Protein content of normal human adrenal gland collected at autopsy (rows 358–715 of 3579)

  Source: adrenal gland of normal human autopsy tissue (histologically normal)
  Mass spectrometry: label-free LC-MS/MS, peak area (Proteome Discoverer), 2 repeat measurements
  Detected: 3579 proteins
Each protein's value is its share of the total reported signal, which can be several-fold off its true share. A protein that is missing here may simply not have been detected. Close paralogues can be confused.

  SCPEP1 – Retinoid-inducible serine carboxypeptidase	350 ppm
  RPL11 – Large ribosomal subunit protein uL5	350 ppm
  EIF4A2 – Eukaryotic initiation factor 4A-II	350 ppm
  SORBS2 – Sorbin and SH3 domain-containing protein 2	340 ppm
  TGM2 – Protein-glutamine gamma-glutamyltransferase 2	340 ppm
  CA2 – Carbonic anhydrase 2	340 ppm
  TXNDC5 – Thioredoxin domain-containing protein 5	340 ppm
  RPS3 – Small ribosomal subunit protein uS3	340 ppm
  GNB1 – Guanine nucleotide-binding protein G(I)/G(S)/G(T) subunit beta-1	340 ppm
  GALM – Galactose mutarotase	340 ppm
  RAB30 – Ras-related protein Rab-30	340 ppm
  EIF4A1 – Eukaryotic initiation factor 4A-I	340 ppm
  CSRP1 – Cysteine and glycine-rich protein 1	340 ppm
  RPL6 – Large ribosomal subunit protein eL6	340 ppm
  RPS2 – Small ribosomal subunit protein uS5	340 ppm
  FN1 – Fibronectin	340 ppm
  FLNB – Filamin-B	340 ppm
  PCBP2 – Poly(rC)-binding protein 2	340 ppm
  SEPTIN2 – Septin-2	340 ppm
  RAB7A – Ras-related protein Rab-7a	340 ppm
  HSD17B10 – 3-hydroxyacyl-CoA dehydrogenase type-2	340 ppm
  MYL9 – Myosin regulatory light polypeptide 9	330 ppm
  MAOB – Amine oxidase [flavin-containing] B	330 ppm
  ARF4 – ADP-ribosylation factor 4	330 ppm
  HSP90AB4P – Putative heat shock protein HSP 90-beta 4	330 ppm
  MACROH2A2 – Core histone macro-H2A.2	330 ppm
  CP – Ceruloplasmin	330 ppm
  IGKV3D-20 – Immunoglobulin kappa variable 3D-20	330 ppm
  PCCA – Propionyl-CoA carboxylase alpha chain, mitochondrial	320 ppm
  RAB14 – Ras-related protein Rab-14	320 ppm
  ERGIC1 – Endoplasmic reticulum-Golgi intermediate compartment protein 1	320 ppm
  ARL6IP1 – ADP-ribosylation factor-like protein 6-interacting protein 1	320 ppm
  SLC25A1 – Tricarboxylate transport protein, mitochondrial	320 ppm
  H1-0 – Histone H1.0	320 ppm
  ACO1 – Cytoplasmic aconitate hydratase	320 ppm
  RPS3A – Small ribosomal subunit protein eS1	320 ppm
  CBR3 – Carbonyl reductase [NADPH] 3	320 ppm
  ATP5PF – ATP synthase peripheral stalk subunit F6, mitochondrial	310 ppm
  S100A10 – Protein S100-A10	310 ppm
  STOML2 – Stomatin-like protein 2, mitochondrial	310 ppm
  ARL6IP5 – PRA1 family protein 3	310 ppm
  GNAI1 – Guanine nucleotide-binding protein G(i) subunit alpha-1	310 ppm
  RPL7A – Large ribosomal subunit protein eL8	310 ppm
  PRDX4 – Peroxiredoxin-4	310 ppm
  POR – NADPH--cytochrome P450 reductase	310 ppm
  STIP1 – Stress-induced-phosphoprotein 1	310 ppm
  UQCRFS1 – Cytochrome b-c1 complex subunit Rieske, mitochondrial	310 ppm
  RAB6B – Ras-related protein Rab-6B	310 ppm
  GNAI3 – Guanine nucleotide-binding protein G(i) subunit alpha-3	310 ppm
  SLC25A4 – ADP/ATP translocase 1	310 ppm
  AKR7A2 – Aflatoxin B1 aldehyde reductase member 2	310 ppm
  RPL21 – Large ribosomal subunit protein eL21	310 ppm
  RPS9 – Small ribosomal subunit protein uS4	310 ppm
  HSPG2 – Basement membrane-specific heparan sulfate proteoglycan core protein	310 ppm
  DDOST – Dolichyl-diphosphooligosaccharide--protein glycosyltransferase 48 kDa subunit	310 ppm
  CKAP4 – Cytoskeleton-associated protein 4	300 ppm
  RAC1 – Ras-related C3 botulinum toxin substrate 1	300 ppm
  GNB4 – Guanine nucleotide-binding protein subunit beta-4	300 ppm
  CCT2 – T-complex protein 1 subunit beta	300 ppm
  EEF1G – Elongation factor 1-gamma	300 ppm
  HNRNPA1 – Heterogeneous nuclear ribonucleoprotein A1	300 ppm
  HSD17B12 – Very-long-chain 3-oxoacyl-CoA reductase	300 ppm
  NME2 – Nucleoside diphosphate kinase B	300 ppm
  ACTR3 – Actin-related protein 3	300 ppm
  CCT6A – T-complex protein 1 subunit zeta	300 ppm
  RNH1 – Ribonuclease inhibitor	300 ppm
  COL12A1 – Collagen alpha-1(XII) chain	300 ppm
  PCYOX1 – Prenylcysteine oxidase 1	300 ppm
  ATP5PB – ATP synthase peripheral stalk subunit b, mitochondrial	290 ppm
  MLEC – Malectin	290 ppm
  SLC25A13 – Electrogenic aspartate/glutamate antiporter SLC25A13, mitochondrial	290 ppm
  COX5A – Cytochrome c oxidase subunit 5A, mitochondrial	290 ppm
  ETFDH – Electron transfer flavoprotein-ubiquinone oxidoreductase, mitochondrial	290 ppm
  EEF1D – Elongation factor 1-delta	290 ppm
  RAB4A – Ras-related protein Rab-4A	290 ppm
  RPS12 – Small ribosomal subunit protein eS12	290 ppm
  GNS – N-acetylglucosamine-6-sulfatase	290 ppm
  SCARB1 – Scavenger receptor class B member 1	280 ppm
  HNRNPC – Heterogeneous nuclear ribonucleoproteins C1/C2	280 ppm
  FASN – Fatty acid synthase	280 ppm
  FIS1 – Mitochondrial fission 1 protein	280 ppm
  RAN – GTP-binding nuclear protein Ran	280 ppm
  VAMP2 – Vesicle-associated membrane protein 2	280 ppm
  ITGB1 – Integrin beta-1	280 ppm
  ARF5 – ADP-ribosylation factor 5	280 ppm
  ARF3 – ADP-ribosylation factor 3	280 ppm
  RAB6A – Ras-related protein Rab-6A	280 ppm
  APCS – Serum amyloid P-component	280 ppm
  SEPTIN7 – Septin-7	280 ppm
  LAP3 – Cytosol aminopeptidase	280 ppm
  MVP – Major vault protein	280 ppm
  SNX6 – Sorting nexin-6	280 ppm
  HNRNPAB – Heterogeneous nuclear ribonucleoprotein A/B	280 ppm
  GNAO1 – Guanine nucleotide-binding protein G(o) subunit alpha	280 ppm
  PLEC – Plectin	280 ppm
  CAPZA2 – F-actin-capping protein subunit alpha-2	280 ppm
  RPL23A – Large ribosomal subunit protein uL23	270 ppm
  CAP1 – Adenylyl cyclase-associated protein 1	270 ppm
  IGKV3-20 – Immunoglobulin kappa variable 3-20	270 ppm
  GGT5 – Glutathione hydrolase 5 proenzyme	270 ppm
  NCL – Nucleolin	270 ppm
  RAB2A – Ras-related protein Rab-2A	270 ppm
  GPD1L – Glycerol-3-phosphate dehydrogenase 1-like protein	270 ppm
  ARPC4 – Actin-related protein 2/3 complex subunit 4	270 ppm
  ATP1A2 – Sodium/potassium-transporting ATPase subunit alpha-2	270 ppm
  DBH – Dopamine beta-hydroxylase	270 ppm
  RAB3B – Ras-related protein Rab-3B	270 ppm
  RAB3C – Ras-related protein Rab-3C	270 ppm
  RAC3 – Ras-related C3 botulinum toxin substrate 3	270 ppm
  CCT5 – T-complex protein 1 subunit epsilon	270 ppm
  AS3MT – Arsenite methyltransferase	270 ppm
  SEPTIN14 – Septin-14	270 ppm
  CYB5B – Cytochrome b5 type B	270 ppm
  IQGAP1 – Ras GTPase-activating-like protein IQGAP1	260 ppm
  DLAT – Dihydrolipoyllysine-residue acetyltransferase component of pyruvate dehydrogenase complex, mitochondrial	260 ppm
  CLTCL1 – Clathrin heavy chain 2	260 ppm
  RPL22 – Large ribosomal subunit protein eL22	260 ppm
  RAB18 – Ras-related protein Rab-18	260 ppm
  GSTO1 – Glutathione S-transferase omega-1	260 ppm
  RPS5 – Small ribosomal subunit protein uS7	260 ppm
  PON2 – Serum paraoxonase/arylesterase 2	260 ppm
  SULT1A1 – Sulfotransferase 1A1	260 ppm
  AHNAK – Neuroblast differentiation-associated protein AHNAK	260 ppm
  NPC2 – NPC intracellular cholesterol transporter 2	260 ppm
  ATP12A – Potassium-transporting ATPase alpha chain 2	260 ppm
  ERP44 – Endoplasmic reticulum resident protein 44	260 ppm
  DPP7 – Dipeptidyl peptidase 2	260 ppm
  HNRNPR – Heterogeneous nuclear ribonucleoprotein R	250 ppm
  GLA – Alpha-galactosidase A	250 ppm
  ASAH1 – Acid ceramidase	250 ppm
  RAC2 – Ras-related C3 botulinum toxin substrate 2	250 ppm
  LMNB2 – Lamin-B2	250 ppm
  F13A1 – Coagulation factor XIII A chain	250 ppm
  ASPH – Aspartyl/asparaginyl beta-hydroxylase	250 ppm
  SRI – Sorcin	250 ppm
  C1QBP – Complement component 1 Q subcomponent-binding protein, mitochondrial	250 ppm
  CAPZB – F-actin-capping protein subunit beta	250 ppm
  PYGB – Glycogen phosphorylase, brain form	250 ppm
  LTA4H – Leukotriene A-4 hydrolase	240 ppm
  ALDOC – Fructose-bisphosphate aldolase C	240 ppm
  CRYZ – Quinone oxidoreductase	240 ppm
  RPS7 – Small ribosomal subunit protein eS7	240 ppm
  CCT3 – T-complex protein 1 subunit gamma	240 ppm
  NAP1L1 – Nucleosome assembly protein 1-like 1	240 ppm
  PPA1 – Inorganic pyrophosphatase	240 ppm
  MAOA – Amine oxidase [flavin-containing] A	240 ppm
  ATP5MG – ATP synthase F(0) complex subunit g, mitochondrial	240 ppm
  PRKAR1A – cAMP-dependent protein kinase type I-alpha regulatory subunit	240 ppm
  RPL13 – Large ribosomal subunit protein eL13	240 ppm
  ASPN – Asporin	240 ppm
  NIPSNAP2 – Protein NipSnap homolog 2	240 ppm
  DYNC1H1 – Cytoplasmic dynein 1 heavy chain 1	240 ppm
  COL18A1 – Collagen alpha-1(XVIII) chain	240 ppm
  AK3 – GTP:AMP phosphotransferase AK3, mitochondrial	240 ppm
  GNAS – Guanine nucleotide-binding protein G(s) subunit alpha isoforms XLas	240 ppm
  CFB – Complement factor B	240 ppm
  CFL1 – Cofilin-1	240 ppm
  ADH5 – Alcohol dehydrogenase class-3	240 ppm
  COX6B1 – Cytochrome c oxidase subunit 6B1	240 ppm
  PRKACA – cAMP-dependent protein kinase catalytic subunit alpha	240 ppm
  RAB5C – Ras-related protein Rab-5C	240 ppm
  IGHM – Immunoglobulin heavy constant mu	240 ppm
  ATP2A2 – Sarcoplasmic/endoplasmic reticulum calcium ATPase 2	240 ppm
  FLNC – Filamin-C	240 ppm
  HADH – Hydroxyacyl-coenzyme A dehydrogenase, mitochondrial	240 ppm
  SYNCRIP – Heterogeneous nuclear ribonucleoprotein Q	240 ppm
  CFH – Complement factor H	240 ppm
  NME2P1 – Putative nucleoside diphosphate kinase	230 ppm
  RPS13 – Small ribosomal subunit protein uS15	230 ppm
  ESD – S-formylglutathione hydrolase	230 ppm
  RAB5A – Ras-related protein Rab-5A	230 ppm
  CAVIN1 – Caveolae-associated protein 1	230 ppm
  PZP – Pregnancy zone protein	230 ppm
  APMAP – Adipocyte plasma membrane-associated protein	230 ppm
  RPS10 – Small ribosomal subunit protein eS10	230 ppm
  BDH2 – Dehydrogenase/reductase SDR family member 6	230 ppm
  RPL7 – Large ribosomal subunit protein uL30	230 ppm
  HIBCH – 3-hydroxyisobutyryl-CoA hydrolase, mitochondrial	230 ppm
  SFPQ – Splicing factor, proline- and glutamine-rich	220 ppm
  GLOD4 – Glyoxalase domain-containing protein 4	220 ppm
  TLN2 – Talin-2	220 ppm
  BCAP31 – B-cell receptor-associated protein 31	220 ppm
  COL4A2 – Collagen alpha-2(IV) chain	220 ppm
  RHOC – Rho-related GTP-binding protein RhoC	220 ppm
  PLBD2 – Putative phospholipase B-like 2	220 ppm
  ANXA4 – Annexin A4	220 ppm
  RHOQ – Rho-related GTP-binding protein RhoQ	220 ppm
  TAGLN – Transgelin	220 ppm
  RPL31 – Large ribosomal subunit protein eL31	220 ppm
  ABCB1 – ATP-dependent translocase ABCB1	220 ppm
  CYB5A – Cytochrome b5	220 ppm
  MYO1C – Unconventional myosin-Ic	220 ppm
  ILVBL – 2-hydroxyacyl-CoA lyase 2	220 ppm
  XRCC6 – X-ray repair cross-complementing protein 6	220 ppm
  ARL8B – ADP-ribosylation factor-like protein 8B	220 ppm
  ARL8A – ADP-ribosylation factor-like protein 8A	220 ppm
  GDI1 – Rab GDP dissociation inhibitor alpha	220 ppm
  RAB11B – Ras-related protein Rab-11B	220 ppm
  NME1 – Nucleoside diphosphate kinase A	210 ppm
  ACSF2 – Medium-chain acyl-CoA ligase ACSF2, mitochondrial	210 ppm
  RAB2B – Ras-related protein Rab-2B	210 ppm
  WDR1 – WD repeat-containing protein 1	210 ppm
  AKR1A1 – Aldo-keto reductase family 1 member A1	210 ppm
  PPIF – Peptidyl-prolyl cis-trans isomerase F, mitochondrial	210 ppm
  CD81 – CD81 antigen	210 ppm
  PAPSS2 – Bifunctional 3'-phosphoadenosine 5'-phosphosulfate synthase 2	210 ppm
  ERP29 – Endoplasmic reticulum resident protein 29	210 ppm
  SAR1B – Small COPII coat GTPase SAR1B	210 ppm
  NNT – NAD(P) transhydrogenase, mitochondrial	210 ppm
  RPL15 – Large ribosomal subunit protein eL15	210 ppm
  TCP1 – T-complex protein 1 subunit alpha	210 ppm
  RPL19 – Large ribosomal subunit protein eL19	210 ppm
  STEAP4 – Metalloreductase STEAP4	210 ppm
  GC – Vitamin D-binding protein	200 ppm
  COL14A1 – Collagen alpha-1(XIV) chain	200 ppm
  NDUFS3 – NADH dehydrogenase [ubiquinone] iron-sulfur protein 3, mitochondrial	200 ppm
  SRSF3 – Serine/arginine-rich splicing factor 3	200 ppm
  VAPA – Vesicle-associated membrane protein-associated protein A	200 ppm
  RPS26 – Small ribosomal subunit protein eS26	200 ppm
  CCT7 – T-complex protein 1 subunit eta	200 ppm
  RPL4 – Large ribosomal subunit protein uL4	200 ppm
  TNS1 – Tensin-1	200 ppm
  GNA13 – Guanine nucleotide-binding protein subunit alpha-13	200 ppm
  RHOA – Transforming protein RhoA	200 ppm
  ACAA2 – 3-ketoacyl-CoA thiolase, mitochondrial	200 ppm
  ATP6V1A – V-type proton ATPase catalytic subunit A	200 ppm
  SELENBP1 – Methanethiol oxidase	200 ppm
  PSME2 – Proteasome activator complex subunit 2	200 ppm
  LMNB1 – Lamin-B1	200 ppm
  CD59 – CD59 glycoprotein	190 ppm
  ENO2 – Gamma-enolase	190 ppm
  SEC22B – Vesicle-trafficking protein SEC22b	190 ppm
  EHD2 – EH domain-containing protein 2	190 ppm
  CDC42 – Cell division control protein 42 homolog	190 ppm
  PGM1 – Phosphoglucomutase-1	190 ppm
  TM7SF2 – Delta(14)-sterol reductase TM7SF2	190 ppm
  PSME1 – Proteasome activator complex subunit 1	190 ppm
  PYGL – Glycogen phosphorylase, liver form	190 ppm
  HNRNPM – Heterogeneous nuclear ribonucleoprotein M	190 ppm
  FSCN1 – Fascin	190 ppm
  RPL27A – Large ribosomal subunit protein uL15	190 ppm
  PGM2 – Phosphopentomutase	190 ppm
  GSTK1 – Glutathione S-transferase kappa 1	190 ppm
  HNRNPA3 – Heterogeneous nuclear ribonucleoprotein A3	190 ppm
  IGKV2D-30 – Immunoglobulin kappa variable 2D-30	190 ppm
  SLC25A12 – Electrogenic aspartate/glutamate antiporter SLC25A12, mitochondrial	190 ppm
  RAB3A – Ras-related protein Rab-3A	190 ppm
  PPT1 – Palmitoyl-protein thioesterase 1	190 ppm
  PTBP1 – Polypyrimidine tract-binding protein 1	190 ppm
  MYDGF – Myeloid-derived growth factor	190 ppm
  NAPA – Alpha-soluble NSF attachment protein	190 ppm
  SDHB – Succinate dehydrogenase [ubiquinone] iron-sulfur subunit, mitochondrial	190 ppm
  RAB4B – Ras-related protein Rab-4B	190 ppm
  TGFBI – Transforming growth factor-beta-induced protein ig-h3	190 ppm
  RAB5B – Ras-related protein Rab-5B	190 ppm
  PLIN3 – Perilipin-3	190 ppm
  RPL38 – Large ribosomal subunit protein eL38	190 ppm
  OGN – Mimecan	180 ppm
  RTN4 – Reticulon-4	180 ppm
  ARHGDIB – Rho GDP-dissociation inhibitor 2	180 ppm
  SEPTIN8 – Septin-8	180 ppm
  APOB – Apolipoprotein B-100	180 ppm
  HSPA4 – Heat shock 70 kDa protein 4	180 ppm
  QDPR – Dihydropteridine reductase	180 ppm
  DDT – D-dopachrome decarboxylase	180 ppm
  CYCS – Cytochrome c	180 ppm
  RAB3D – Ras-related protein Rab-3D	180 ppm
  NDUFA10 – NADH dehydrogenase [ubiquinone] 1 alpha subcomplex subunit 10, mitochondrial	180 ppm
  RPS6 – Small ribosomal subunit protein eS6	180 ppm
  PSMA6 – Proteasome subunit alpha type-6	180 ppm
  PYGM – Glycogen phosphorylase, muscle form	180 ppm
  EEF1B2 – Elongation factor 1-beta	180 ppm
  ILF2 – Interleukin enhancer-binding factor 2	180 ppm
  LGALS3 – Galectin-3	180 ppm
  TXNRD1 – Thioredoxin reductase 1, cytoplasmic	180 ppm
  NIPSNAP1 – Protein NipSnap homolog 1	180 ppm
  A1BG – Alpha-1B-glycoprotein	180 ppm
  PABPC1 – Polyadenylate-binding protein 1	180 ppm
  ATP5ME – ATP synthase F(0) complex subunit e, mitochondrial	180 ppm
  RPL34 – Large ribosomal subunit protein eL34	180 ppm
  TMED9 – Transmembrane emp24 domain-containing protein 9	180 ppm
  IGHV3-7 – Immunoglobulin heavy variable 3-7	180 ppm
  IGHV3-74 – Immunoglobulin heavy variable 3-74	180 ppm
  CTSB – Cathepsin B	180 ppm
  AP2A1 – AP-2 complex subunit alpha-1	180 ppm
  PSMA8 – Proteasome subunit alpha-type 8	180 ppm
  UQCRQ – Cytochrome b-c1 complex subunit 8	180 ppm
  TALDO1 – Transaldolase	180 ppm
  DYNLL2 – Dynein light chain 2, cytoplasmic	180 ppm
  ITIH2 – Inter-alpha-trypsin inhibitor heavy chain H2	180 ppm
  SLC25A11 – Mitochondrial 2-oxoglutarate/malate carrier protein	170 ppm
  SLC25A24 – Mitochondrial adenyl nucleotide antiporter SLC25A24	170 ppm
  FKBP2 – Peptidyl-prolyl cis-trans isomerase FKBP2	170 ppm
  NDUFA9 – NADH dehydrogenase [ubiquinone] 1 alpha subcomplex subunit 9, mitochondrial	170 ppm
  MATR3 – Matrin-3	170 ppm
  HNRNPL – Heterogeneous nuclear ribonucleoprotein L	170 ppm
  CAPNS1 – Calpain small subunit 1	170 ppm
  HEBP1 – Heme-binding protein 1	170 ppm
  PPP1CC – Serine/threonine-protein phosphatase PP1-gamma catalytic subunit	170 ppm
  PPP1CA – Serine/threonine-protein phosphatase PP1-alpha catalytic subunit	170 ppm
  UBE2N – Ubiquitin-conjugating enzyme E2 N	170 ppm
  RPL3 – Large ribosomal subunit protein uL3	170 ppm
  SSR4 – Translocon-associated protein subunit delta	170 ppm
  DHRS7 – Dehydrogenase/reductase SDR family member 7	170 ppm
  ASS1 – Argininosuccinate synthase	170 ppm
  MXRA7 – Matrix-remodeling-associated protein 7	170 ppm
  PSMA7 – Proteasome subunit alpha type-7	170 ppm
  ATP5F1D – ATP synthase F(1) complex subunit delta, mitochondrial	170 ppm
  LAMC1 – Laminin subunit gamma-1	170 ppm
  APOA4 – Apolipoprotein A-IV	170 ppm
  RPL5 – Large ribosomal subunit protein uL18	170 ppm
  SPR – Sepiapterin reductase	170 ppm
  CAV1 – Caveolin-1	170 ppm
  XRCC5 – X-ray repair cross-complementing protein 5	170 ppm
  COL4A1 – Collagen alpha-1(IV) chain	170 ppm
  PSMA4 – Proteasome subunit alpha type-4	170 ppm
  ANXA7 – Annexin A7	170 ppm
  RPL13A – Large ribosomal subunit protein uL13	170 ppm
  CISD1 – CDGSH iron-sulfur domain-containing protein 1	170 ppm
  CNDP2 – Cytosolic non-specific dipeptidase	170 ppm
  MTCH2 – Mitochondrial carrier homolog 2	170 ppm
  NDUFA4 – Cytochrome c oxidase subunit NDUFA4	170 ppm
  S100A11 – Protein S100-A11	170 ppm
  PTGES3 – Prostaglandin E synthase 3	170 ppm
  PPP1CB – Serine/threonine-protein phosphatase PP1-beta catalytic subunit	170 ppm
  RPL10A – Large ribosomal subunit protein uL1	160 ppm
  GGH – Gamma-glutamyl hydrolase	160 ppm
  RPL24 – Large ribosomal subunit protein eL24	160 ppm
  AP2A2 – AP-2 complex subunit alpha-2	160 ppm
  CPT1A – Carnitine O-palmitoyltransferase 1, liver isoform	160 ppm
  SPTB – Spectrin beta chain, erythrocytic	160 ppm
  RPL27 – Large ribosomal subunit protein eL27	160 ppm
  ACADSB – Short/branched chain specific acyl-CoA dehydrogenase, mitochondrial	160 ppm
  PRKACB – cAMP-dependent protein kinase catalytic subunit beta	160 ppm
  PPA2 – Inorganic pyrophosphatase 2, mitochondrial	160 ppm
  ECI2 – Enoyl-CoA delta isomerase 2	160 ppm
  ACADM – Medium-chain specific acyl-CoA dehydrogenase, mitochondrial	160 ppm
  DCHS2 – Protocadherin-23	160 ppm
  TH – Tyrosine 3-monooxygenase	160 ppm
  PRKCSH – Glucosidase 2 subunit beta	160 ppm
  RPS28 – Small ribosomal subunit protein eS28	160 ppm
  LPP – Lipoma-preferred partner	160 ppm
  COX7A1 – Cytochrome c oxidase subunit 7A1, mitochondrial	160 ppm
  UQCRH – Cytochrome b-c1 complex subunit 6, mitochondrial	160 ppm
  F2 – Prothrombin	160 ppm
  APEX1 – DNA repair nuclease/redox regulator APEX1	160 ppm
  SAR1A – Small COPII coat GTPase SAR1A	160 ppm
  FAHD1 – Oxaloacetate tautomerase FAHD1, mitochondrial	160 ppm
  PLG – Plasminogen	160 ppm
  OGDH – 2-oxoglutarate dehydrogenase complex component E1	160 ppm
  MTAP – S-methyl-5'-thioadenosine phosphorylase	160 ppm
  USP5 – Ubiquitin carboxyl-terminal hydrolase 5	160 ppm
  BST2 – Bone marrow stromal antigen 2	160 ppm
  KPNB1 – Importin subunit beta-1	160 ppm
  CFL2 – Cofilin-2	160 ppm
  DSTN – Destrin	160 ppm
  DDAH1 – N(G),N(G)-dimethylarginine dimethylaminohydrolase 1	160 ppm
  NPM1 – Nucleophosmin	160 ppm